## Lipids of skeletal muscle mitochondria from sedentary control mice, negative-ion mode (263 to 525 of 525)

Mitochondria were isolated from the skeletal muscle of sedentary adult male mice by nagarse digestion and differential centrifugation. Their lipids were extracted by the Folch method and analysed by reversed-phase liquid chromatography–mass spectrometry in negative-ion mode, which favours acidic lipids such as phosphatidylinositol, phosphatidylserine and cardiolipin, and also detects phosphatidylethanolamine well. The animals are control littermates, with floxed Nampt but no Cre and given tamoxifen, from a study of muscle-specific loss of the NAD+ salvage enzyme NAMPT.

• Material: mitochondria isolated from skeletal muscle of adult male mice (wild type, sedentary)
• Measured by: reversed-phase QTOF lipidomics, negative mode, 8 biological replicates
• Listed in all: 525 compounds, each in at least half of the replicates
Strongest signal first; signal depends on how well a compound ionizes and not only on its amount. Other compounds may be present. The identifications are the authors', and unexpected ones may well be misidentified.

| rank | name | found in |
| --- | --- | --- |
| 263 | PG 20:4_22:6 | 8/8 |
| 264 | PS O-40:7 | 8/8 |
| 265 | PS 20:4_22:6 | 8/8 |
| 266 | CL 16:1_18:1_18:2_18:2 | 8/8 |
| 267 | Cer 22:0;O2/19:2 | 8/8 |
| 268 | CL 16:1_18:2_20:3_20:3 | 8/8 |
| 269 | LPE 18:1 | 8/8 |
| 270 | PE 22:4_22:6 | 6/8 |
| 271 | PE O-19:1_22:6 | 8/8 |
| 272 | PE O-20:1_20:4 | 8/8 |
| 273 | LPC 19:0 | 8/8 |
| 274 | GM3 d18:0/18:1 | 8/8 |
| 275 | LNAPE 22:5/N-17:0 | 7/8 |
| 276 | PC 18:0_24:6 | 8/8 |
| 277 | LNAPE 22:5/N-19:0 | 8/8 |
| 278 | PC P-16:0_16:1 | 8/8 |
| 279 | PS 18:1_22:6 | 8/8 |
| 280 | FA 22:6 | 8/8 |
| 281 | PA 16:0_18:1 | 8/8 |
| 282 | CL 18:1_18:2_18:2_20:3 | 8/8 |
| 283 | PS 18:0_20:3 | 8/8 |
| 284 | PE 18:1_20:3 | 8/8 |
| 285 | PC O-32:0 | 8/8 |
| 286 | SM 20:1;O2/21:1 | 8/8 |
| 287 | PC 20:5_20:5 | 8/8 |
| 288 | HexCer 21:1;O2/22:0;O | 8/8 |
| 289 | PE 20:3_22:4 | 8/8 |
| 290 | HexCer 44:1;O3 | 8/8 |
| 291 | PG 14:0_16:0 | 8/8 |
| 292 | PE 16:0_20:0 | 7/8 |
| 293 | PC 14:0_28:7 | 8/8 |
| 294 | PC O-40:8 | 7/8 |
| 295 | PC 18:5_26:6 | 8/8 |
| 296 | PI 18:3_18:1 | 8/8 |
| 297 | PE 18:0_22:6;O | 8/8 |
| 298 | PC P-16:0_20:5 | 7/8 |
| 299 | LNAPE 22:4/N-19:0 | 8/8 |
| 300 | PE O-20:1_18:1 | 8/8 |
| 301 | PG 14:0_18:2 | 8/8 |
| 302 | PE O-38:3 | 7/8 |
| 303 | PC P-18:0_16:1 | 8/8 |
| 304 | PC 18:2_24:6 | 8/8 |
| 305 | SM 21:1;O2/19:1 | 7/8 |
| 306 | PC 38:3 | 8/8 |
| 307 | Cer 20:0;O2/22:1;O | 8/8 |
| 308 | PG 44:12 | 8/8 |
| 309 | PC O-14:1_22:6 | 8/8 |
| 310 | PE 18:1_24:0 | 8/8 |
| 311 | PE O-17:1_22:4 | 8/8 |
| 312 | PE 16:0_22:6;O2 | 8/8 |
| 313 | Cer 42:1;O2 | 8/8 |
| 314 | PC 16:0_18:2;O2 | 8/8 |
| 315 | PE O-42:7 | 8/8 |
| 316 | LNAPE 22:5/N-22:1 | 8/8 |
| 317 | PC 18:1_20:4;O2 | 8/8 |
| 318 | PE O-42:6 | 7/8 |
| 319 | PE 18:1_18:1 | 8/8 |
| 320 | PC 14:0_16:2 | 8/8 |
| 321 | LNAPE 20:4/N-24:1 | 8/8 |
| 322 | PG 20:4_22:4 | 8/8 |
| 323 | PC 42:2 | 8/8 |
| 324 | PC 16:0_20:4;O2 | 8/8 |
| 325 | SM 21:0;O2/17:0 | 7/8 |
| 326 | PC 40:8 | 8/8 |
| 327 | LNAPE 18:0/N-18:0 | 8/8 |
| 328 | PE 14:0_18:2 | 8/8 |
| 329 | PE 18:1_20:4;O2 | 8/8 |
| 330 | PG 20:4_22:5 | 8/8 |
| 331 | PC 16:0_20:4;O | 8/8 |
| 332 | PE 20:1_22:2 | 8/8 |
| 333 | PE 18:1_20:3;O2 | 8/8 |
| 334 | PC 16:0_22:6;O | 8/8 |
| 335 | CL 16:1_18:1_18:1_18:2 | 8/8 |
| 336 | LNAPE 22:6/N-22:0 | 6/8 |
| 337 | NAPE 22:6_20:0 | 7/8 |
| 338 | LPC 20:1 | 8/8 |
| 339 | HexCer 38:0;O2 | 8/8 |
| 340 | Cer 19:0;O2/24:2 | 8/8 |
| 341 | PS 22:6_22:6 | 8/8 |
| 342 | PS 16:0_20:3 | 7/8 |
| 343 | PE 18:3_22:0 | 8/8 |
| 344 | Cer 20:0;O2/20:0;O | 8/8 |
| 345 | Cer 19:0;O2/24:1 | 8/8 |
| 346 | CL 16:1_18:2_18:2_22:6 | 8/8 |
| 347 | PC O-34:0 | 8/8 |
| 348 | LPC 22:5 | 8/8 |
| 349 | PG 18:2_18:3 | 8/8 |
| 350 | PC 18:0/18:0 | 8/8 |
| 351 | HexCer 42:1;O3 | 7/8 |
| 352 | LPE 22:5 | 8/8 |
| 353 | Cer 18:0;O2/20:0 | 8/8 |
| 354 | CL 18:1_18:2_18:2_20:2 | 8/8 |
| 355 | LPC 20:3 | 8/8 |
| 356 | PE O-20:1_16:0 | 8/8 |
| 357 | SM 42:1;3O | 8/8 |
| 358 | PC 18:4_16:1 | 7/8 |
| 359 | LPE 18:2 | 8/8 |
| 360 | PC 40:3 | 8/8 |
| 361 | HexCer 42:3;O3 | 8/8 |
| 362 | PC 16:0_17:0 | 5/8 |
| 363 | HexCer 20:1;O2/19:0;O | 8/8 |
| 364 | PC(16:0/5:0(CHO)) | 8/8 |
| 365 | CL 16:0_18:1_18:1_18:2 | 8/8 |
| 366 | PC 17:2_22:6 | 8/8 |
| 367 | LPC 22:0 | 8/8 |
| 368 | 3-Demethylubiquinone-9 | 8/8 |
| 369 | LPC O-16:1 | 8/8 |
| 370 | HexCer 40:2;O3 | 8/8 |
| 371 | LPE 19:0 | 8/8 |
| 372 | DG 18:0_22:6 | 8/8 |
| 373 | HexCer 44:2;O2 | 8/8 |
| 374 | LPI 20:4 | 8/8 |
| 375 | PE 15:0_22:1 | 8/8 |
| 376 | PE 20:4_22:0 | 8/8 |
| 377 | FA 20:4 | 8/8 |
| 378 | SM 20:0;O2/21:0 | 8/8 |
| 379 | HBMP 16:0_18:1_16:0 | 8/8 |
| 380 | HexCer 44:2;O3 | 8/8 |
| 381 | CL 16:0_18:1_18:2_20:2 | 8/8 |
| 382 | LNAPE 18:1/N-22:0 | 8/8 |
| 383 | PC 16:0_18:2;O | 8/8 |
| 384 | HexCer 14:2;O2/29:0 | 8/8 |
| 385 | HexCer 44:1;O2 | 8/8 |
| 386 | PC 16:0_20:5;O2 | 7/8 |
| 387 | SM 20:1;O2/22:1 | 7/8 |
| 388 | PE O-18:2_22:1 | 8/8 |
| 389 | LNAPE 16:1/N-24:1 | 8/8 |
| 390 | PC 17:0_24:1 | 7/8 |
| 391 | PG 18:2_20:5 | 8/8 |
| 392 | PS 18:3_22:6 | 8/8 |
| 393 | PG 44:11 | 8/8 |
| 394 | CL 16:1_16:1_18:2_18:2 | 8/8 |
| 395 | PE O-17:1_16:0 | 8/8 |
| 396 | PC 16:0_20:4;O4 | 8/8 |
| 397 | PE O-16:1_22:6;O | 8/8 |
| 398 | ST 24:1;O4 | 8/8 |
| 399 | PE O-22:2_22:6 | 7/8 |
| 400 | PG 16:1_20:4 | 7/8 |
| 401 | PC 20:1_20:1 | 8/8 |
| 402 | PC 16:1_20:2 | 8/8 |
| 403 | PG 14:0_16:1 | 8/8 |
| 404 | PC 22:0_20:5 | 7/8 |
| 405 | LPE 22:4 | 8/8 |
| 406 | HexCer 20:1;O2/24:0;O | 8/8 |
| 407 | CL 16:1_16:1_18:1_18:2 | 8/8 |
| 408 | LPC O-16:0 | 8/8 |
| 409 | LPC 22:4 | 8/8 |
| 410 | LPC 18:3 | 8/8 |
| 411 | PC 18:0_20:6;O | 7/8 |
| 412 | LPE 17:0 | 8/8 |
| 413 | PE O-42:5 | 6/8 |
| 414 | PC 19:0_22:4 | 8/8 |
| 415 | CL 18:1_18:2_20:3_22:6 | 8/8 |
| 416 | CL 18:2_18:2_18:2_22:5 | 8/8 |
| 417 | LPC 17:0 | 8/8 |
| 418 | PE 18:2_20:5 | 8/8 |
| 419 | PE 18:1_18:2;O2 | 8/8 |
| 420 | CL 18:2/18:2/18:2/18:1 | 8/8 |
| 421 | CL 18:2_18:2_18:2_18:3 | 8/8 |
| 422 | LNAPE 18:2/N-24:1 | 8/8 |
| 423 | Linoleic acid | 7/8 |
| 424 | LPE 20:1 | 8/8 |
| 425 | HBMP 18:2_18:2_18:1 | 8/8 |
| 426 | CL 16:1_18:1_18:2_20:3 | 6/8 |
| 427 | PG 20:4_20:5 | 8/8 |
| 428 | PE 22:0_22:5 | 8/8 |
| 429 | PS 16:0_18:1 | 8/8 |
| 430 | CL 18:2_18:2_20:3_22:6 | 8/8 |
| 431 | PC O-16:1_18:2 | 8/8 |
| 432 | Cer 22:1;O2/19:0;O | 8/8 |
| 433 | DG 16:0_22:5 | 8/8 |
| 434 | Cer 20:0;O2/24:2 | 8/8 |
| 435 | PC 18:1_20:3;O2 | 8/8 |
| 436 | HBMP 18:2_20:0_12:0 | 8/8 |
| 437 | LNAPE 24:1/N-18:1 | 8/8 |
| 438 | PE 18:4_22:6 | 8/8 |
| 439 | Cer 14:0;O2/21:1 | 4/8 |
| 440 | LPI 18:0 | 8/8 |
| 441 | PC O-34:7 | 7/8 |
| 442 | HBMP 18:2_18:2_18:0 | 8/8 |
| 443 | PC P-16:0_22:5 | 8/8 |
| 444 | LNAPE 20:4/N-24:0 | 8/8 |
| 445 | FA 22:5 | 7/8 |
| 446 | Coenzyme Q9 | 8/8 |
| 447 | LPG 16:0 | 8/8 |
| 448 | PC 18:1_20:5;O3 | 7/8 |
| 449 | LNAPE 22:6/N-16:3 | 8/8 |
| 450 | DG 20:1_22:6 | 7/8 |
| 451 | LPG 18:1 | 8/8 |
| 452 | CL 16:0_16:1_18:1_18:1 | 8/8 |
| 453 | CL 16:0_16:1_18:1_18:2 | 8/8 |
| 454 | PC 16:0_20:4;O3 | 7/8 |
| 455 | PE O-18:1_22:1 | 8/8 |
| 456 | PG 17:1_18:2 | 8/8 |
| 457 | PS 14:1_16:0 | 7/8 |
| 458 | LPE 22:3 | 7/8 |
| 459 | HexCer 20:0;O2/20:0;O | 7/8 |
| 460 | LNAPE 18:0/N-17:0 | 8/8 |
| 461 | DG 18:0_22:5 | 8/8 |
| 462 | PE O-18:1_20:3 | 6/8 |
| 463 | PC 20:0_20:0 | 8/8 |
| 464 | LNAPE 8:0/N-15:1 | 8/8 |
| 465 | LPC 24:1 | 8/8 |
| 466 | CL 18:1_18:1_18:2_20:2 | 8/8 |
| 467 | PE 16:0_20:4;O2 | 6/8 |
| 468 | PGPC | 8/8 |
| 469 | FA 28:7 | 8/8 |
| 470 | PE 18:1_20:4 | 8/8 |
| 471 | LPE 16:0 | 8/8 |
| 472 | PC 18:0_18:2;O2 | 8/8 |
| 473 | PE 14:1_22:6 | 8/8 |
| 474 | LPC O-18:0 | 6/8 |
| 475 | SM 42:0;O3 | 8/8 |
| 476 | SM 22:1;O2/18:0 | 5/8 |
| 477 | PG 16:2_18:2 | 8/8 |
| 478 | PC 22:1_22:1 | 8/8 |
| 479 | LPC 14:0 | 8/8 |
| 480 | PC 18:1_20:4;O3 | 8/8 |
| 481 | PS 2:0_22:6 | 8/8 |
| 482 | PG 16:1_16:1 | 8/8 |
| 483 | PG 16:3_18:1 | 7/8 |
| 484 | PC 18:4_22:1 | 8/8 |
| 485 | PS 16:2_19:2 | 8/8 |
| 486 | LPC 20:2 | 8/8 |
| 487 | LPC 17:1 | 8/8 |
| 488 | PC 18:1_22:6;O | 5/8 |
| 489 | CL 18:2_20:3_20:3_20:3 | 8/8 |
| 490 | LNAPE 23:0/N-18:1 | 8/8 |
| 491 | LPE 22:2 | 8/8 |
| 492 | PE O-18:1_22:6 | 6/8 |
| 493 | PC 18:3_22:1 | 7/8 |
| 494 | PC 25:0_18:1 | 6/8 |
| 495 | Hex2Cer 42:1;O2 | 7/8 |
| 496 | CL 18:1_18:2_18:2_22:6 | 5/8 |
| 497 | PS 14:1_18:1 | 7/8 |
| 498 | PC 18:1_18:1 | 4/8 |
| 499 | LPS 22:6 | 8/8 |
| 500 | CL 16:1_18:2_18:2_20:4 | 8/8 |
| 501 | SM 18:1;O2/18:0 | 7/8 |
| 502 | PC 21:2_21:2 | 6/8 |
| 503 | HexCer 22:0;O2/22:0;O | 8/8 |
| 504 | LPE 16:1 | 8/8 |
| 505 | PS 14:0_20:4 | 8/8 |
| 506 | PAz-PC | 8/8 |
| 507 | LNAPE 22:6/N-16:0 | 5/8 |
| 508 | CL 16:0_16:0_18:1_18:1 | 8/8 |
| 509 | PG 14:0_14:0 | 6/8 |
| 510 | PE 16:0_18:2;O2 | 7/8 |
| 511 | PC 36:2 | 7/8 |
| 512 | HexCer 18:1;O2/24:1;O | 7/8 |
| 513 | LPG 18:0 | 8/8 |
| 514 | PS 14:0_16:1 | 8/8 |
| 515 | 11-Oxohexadecanoic acid | 8/8 |
| 516 | PC P-18:1_P-16:0 | 4/8 |
| 517 | PE 16:0_20:5;O3 | 6/8 |
| 518 | SM 52:2;O3 | 7/8 |
| 519 | PS 11:0_16:0 | 4/8 |
| 520 | PS 5:0_18:1 | 8/8 |
| 521 | PE 20:4_20:4 | 5/8 |
| 522 | PE O-16:1_22:6 | 4/8 |
| 523 | CDP-DG 16:0_18:1 | 6/8 |
| 524 | CL 22:6_18:2_18:1_16:1 | 7/8 |
| 525 | Cer 19:0;O2/17:1 | 4/8 |